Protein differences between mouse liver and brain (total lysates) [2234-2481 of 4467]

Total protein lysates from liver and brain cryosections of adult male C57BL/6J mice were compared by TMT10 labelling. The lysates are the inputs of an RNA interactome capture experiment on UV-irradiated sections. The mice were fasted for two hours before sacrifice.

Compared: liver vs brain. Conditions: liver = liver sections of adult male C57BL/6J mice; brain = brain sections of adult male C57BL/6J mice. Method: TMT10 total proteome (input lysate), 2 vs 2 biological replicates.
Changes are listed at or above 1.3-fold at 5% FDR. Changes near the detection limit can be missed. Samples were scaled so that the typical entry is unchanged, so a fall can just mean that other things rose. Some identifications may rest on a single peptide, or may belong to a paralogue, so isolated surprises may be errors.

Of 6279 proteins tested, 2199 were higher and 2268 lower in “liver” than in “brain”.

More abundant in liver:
Tmem254: 2.5×, q=0.002; Fbxo6: 2.5×, q=8e-05; Alb: 2.5×, q=0.0005; Ptms: 2.5×, q=0.001; Acot4: 2.5×, q=0.0003; Zc3h18: 2.5×, q=0.0001; Wdr43: 2.5×, q=0.0002; Gstt2: 2.5×, q=0.0003; Pml: 2.5×, q=0.0002; Trmt11: 2.5×, q=0.003; Pex6: 2.5×, q=0.0001; Myo1c: 2.5×, q=4e-05; Mccc1: 2.5×, q=4e-05; Calcrl: 2.5×, q=0.0004; Rps14: 2.5×, q=9e-05; Eps8l2: 2.4×, q=0.0002; Bphl: 2.4×, q=0.0001; Zbtb20: 2.4×, q=0.0001; Cdo1: 2.4×, q=0.0001; Copz1: 2.4×, q=0.0004; Slc25a16: 2.4×, q=7e-05; Eif2a: 2.4×, q=4e-05; Hnrnpf: 2.4×, q=4e-05; Magt1: 2.4×, q=5e-05; Cdk6: 2.4×, q=0.003; Usp10: 2.4×, q=0.0001; Kng1: 2.4×, q=0.0002; Aatf: 2.4×, q=0.006; Bccip: 2.4×, q=0.0002.
Zadh2: 2.4×, q=5e-05; Tcirg1: 2.4×, q=0.0002; Rpl30: 2.4×, q=0.0001; Poglut3: 2.4×, q=0.001; Pex5: 2.4×, q=0.0001; Nbeal2: 2.4×, q=0.001; Serpina1e: 2.4×, q=0.001; Pdlim5: 2.4×, q=0.0002; Slc38a3: 2.4×, q=6e-05; Orm2: 2.4×, q=0.006; Mpv17: 2.4×, q=0.01; Cnpy3: 2.4×, q=0.005; Colec12: 2.4×, q=0.003; Pex2: 2.4×, q=0.001; Tada2b: 2.4×, q=0.01; Ccdc86: 2.4×, q=0.01; Abcf1: 2.4×, q=5e-05; A0A075B5K8 (Protein Igkv1-99): 2.4×, q=0.01; Parl: 2.4×, q=0.0003; As3mt: 2.4×, q=6e-05; Anxa2: 2.4×, q=9e-05; Alg5: 2.4×, q=8e-05; St3gal3: 2.4×, q=0.0006; Rplp2: 2.4×, q=0.002; C8b: 2.4×, q=0.0002; Dbi: 2.4×, q=5e-05; Ugt1a7: 2.4×, q=0.0004; Cgnl1: 2.4×, q=9e-05; Sec23a: 2.4×, q=4e-05.
Elovl5: 2.4×, q=0.0007; Taf15: 2.4×, q=0.001; Etfb: 2.4×, q=0.001; Enpp1: 2.4×, q=7e-05; Zc3h7a: 2.4×, q=0.007; Fbl: 2.4×, q=6e-05; Sugct: 2.4×, q=0.0002; Pex16: 2.4×, q=0.0001; Pgm1: 2.4×, q=0.0001; Sphk2: 2.4×, q=0.006; Noc2l: 2.4×, q=0.002; Hpx: 2.4×, q=0.0007; Dhx8: 2.4×, q=0.0002; Dkc1: 2.4×, q=0.0001; Pgcka1: 2.4×, q=0.003; Trmt10c: 2.3×, q=0.0007; Cdk5rap3: 2.3×, q=9e-05; Prdx6: 2.3×, q=0.0002; Nfxl1: 2.3×, q=0.003; Abcd1: 2.3×, q=0.006; Rpsa: 2.3×, q=6e-05; Pdzk1: 2.3×, q=8e-05; Pdp2: 2.3×, q=0.0001; Unc45a: 2.3×, q=9e-05; Tor1a: 2.3×, q=0.001; Parp4: 2.3×, q=0.006; Kank1: 2.3×, q=0.0003; Klhdc4: 2.3×, q=0.0007; Rpl22: 2.3×, q=6e-05.
Tecr: 2.3×, q=5e-05; Unc93b1: 2.3×, q=0.0009; Copa: 2.3×, q=6e-05; Nadk2: 2.3×, q=7e-05; Fam136a: 2.3×, q=0.0004; Slc25a21: 2.3×, q=6e-05; Ctsa: 2.3×, q=0.0003; Ripk1: 2.3×, q=0.0001; Msmo1: 2.3×, q=0.001; Xrcc5: 2.3×, q=0.0002; Eif5a: 2.3×, q=0.0005; Etf1: 2.3×, q=0.0001; Txn: 2.3×, q=0.0002; Dennd4c: 2.3×, q=8e-05; Irgm2: 2.3×, q=0.02; Ei24: 2.3×, q=0.0002; Vwa8: 2.3×, q=6e-05; Aqp9: 2.3×, q=0.004; Hadhb: 2.3×, q=0.0008; F11r: 2.3×, q=0.0006; Ethe1: 2.3×, q=0.0002; Nadk: 2.3×, q=0.002; Hsd17b10: 2.3×, q=0.0001; Rpl27: 2.3×, q=0.0002; Ggact: 2.3×, q=0.02; Myo1e: 2.3×, q=0.002; Golim4: 2.3×, q=0.0002; Abcc9: 2.3×, q=0.001; Npepl1: 2.3×, q=0.0002.
Pnpo: 2.3×, q=0.0009; Zc3h15: 2.3×, q=7e-05; Emc9: 2.3×, q=0.004; Rpl31: 2.3×, q=0.001; Cope: 2.3×, q=0.0001; Cluh: 2.3×, q=6e-05; Marchf6: 2.3×, q=0.001; Wnk4: 2.3×, q=0.007.

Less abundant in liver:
Arid1a: 2.9×, q=0.001; Pdp1: 2.9×, q=4e-05; Osbpl6: 2.8×, q=0.0001; Cds2: 2.8×, q=0.0003; Strn4: 2.8×, q=0.0002; Daam2: 2.8×, q=4e-05; Sv2c: 2.8×, q=0.0008; Dip2a: 2.8×, q=0.0001; Fhod3: 2.8×, q=0.01; Pcyox1l: 2.8×, q=4e-05.
Unc5c: 2.8×, q=0.0009; Srgap2: 2.8×, q=4e-05; Pkp4: 2.8×, q=5e-05; Robo2: 2.8×, q=0.004; Sfxn5: 2.8×, q=2e-05; Mindy2: 2.8×, q=0.0003; Dynll2: 2.8×, q=6e-05; Plgrkt: 2.8×, q=0.001; Stk10: 2.8×, q=0.0007; Ppme1: 2.8×, q=5e-05.
Dnm1l: 2.8×, q=2e-05; Jakmip1: 2.8×, q=0.004; Smcr8: 2.8×, q=8e-05; Dmtn: 2.8×, q=0.0001; Strada: 2.8×, q=0.002; Lrrtm3: 2.8×, q=0.0004; Plcd1: 2.8×, q=0.0001; Add3: 2.8×, q=0.0001; Lancl2: 2.8×, q=0.0003; Islr2: 2.8×, q=0.006.
Serinc5: 2.8×, q=0.0002; Flot1: 2.8×, q=6e-05; Hdac5: 2.8×, q=0.0003; Clcn6: 2.8×, q=0.003; Ppp5c: 2.8×, q=4e-05; Pnma8b: 2.8×, q=0.0001; Rabgef1: 2.8×, q=6e-05; Elac1: 2.8×, q=0.0008; Ccdc141: 2.8×, q=0.004; Aplp2: 2.8×, q=3e-05.
Tecpr1: 2.8×, q=0.0001; Ankmy2: 2.8×, q=0.0002; Arnt2: 2.8×, q=0.03; Map7d2: 2.8×, q=0.0003; Gstm5: 2.8×, q=4e-05; Arfgef3: 2.8×, q=0.0001; Acot9: 2.8×, q=2e-05; Sptbn2: 2.8×, q=2e-05; Rheb: 2.8×, q=3e-05; Flot2: 2.7×, q=6e-05.
Htra1: 2.7×, q=0.001; Fkbp1a: 2.7×, q=0.0003; Cdh18: 2.7×, q=0.003; Cfl1: 2.7×, q=0.0002; Actbl2: 2.7×, q=0.001; Tomm22: 2.7×, q=0.006; Ca2: 2.7×, q=0.0002; Abcb1a: 2.7×, q=2e-05; Frmd4a: 2.7×, q=0.002; Elfn1: 2.7×, q=0.0009.
Rasgrp2: 2.7×, q=0.0006; Mff: 2.7×, q=0.0001; Mecp2: 2.7×, q=4e-05; Dip2c: 2.7×, q=8e-05; Dnaja4: 2.7×, q=6e-05; Vps50: 2.7×, q=2e-05; Acot11: 2.7×, q=8e-05; Fam131b: 2.7×, q=3e-05; Rab5b: 2.7×, q=0.0002; Frmpd3: 2.7×, q=0.01.
Acsl3: 2.7×, q=0.0002; Map4k4: 2.7×, q=0.0002; Slc25a25: 2.7×, q=2e-05; Fnbp1l: 2.7×, q=0.0004; Slc6a8: 2.7×, q=0.0008; Aig1: 2.7×, q=0.005; Rab12: 2.7×, q=3e-05; Pla2g7: 2.7×, q=6e-05; Me2: 2.7×, q=0.0002; Usp25: 2.7×, q=8e-05.
Gdap1l1: 2.7×, q=6e-05; Cdh6: 2.7×, q=0.01; Slco1a6: 2.7×, q=0.04; Agk: 2.7×, q=4e-05; Tnpo2: 2.7×, q=0.0001; Nudt3: 2.7×, q=0.0002; Dctn1: 2.7×, q=4e-05; Kifap3: 2.7×, q=0.001; Skp1: 2.7×, q=4e-05; Lmtk3: 2.7×, q=8e-05.
Strn3: 2.7×, q=3e-05; C1qc: 2.7×, q=0.0002; Ckap5: 2.6×, q=3e-05; Pdzd8: 2.6×, q=0.0007; Necab1: 2.6×, q=0.0008; Lin7a: 2.6×, q=4e-05; Rhobtb2: 2.6×, q=0.01; Pja1: 2.6×, q=0.01; Evl: 2.6×, q=0.0001; Rp2: 2.6×, q=0.0002.
Tbc1d4: 2.6×, q=0.01; Sh3bgrl2: 2.6×, q=0.008; Ogdhl: 2.6×, q=6e-05; Grb2: 2.6×, q=6e-05; Wwox: 2.6×, q=6e-05; Kcnd2: 2.6×, q=5e-05; Trappc2l: 2.6×, q=8e-05; Phospho1: 2.6×, q=0.001; Slc41a3: 2.6×, q=0.001; Rab4b: 2.6×, q=0.0002.
Pafah1b1: 2.6×, q=3e-05; Lgi2: 2.6×, q=0.0003; Arl15: 2.6×, q=0.007; Mcam: 2.6×, q=0.0001; Ampd3: 2.6×, q=0.0001; Icam5: 2.6×, q=3e-05; Pura: 2.6×, q=4e-05; Mark2: 2.6×, q=3e-05; Rab27a: 2.6×, q=0.002; Ap3s2: 2.6×, q=0.0004.
Lhfpl4: 2.6×, q=0.002; Ap3s1: 2.6×, q=0.0002; Ndufv3: 2.6×, q=8e-05; Epn1: 2.6×, q=0.002.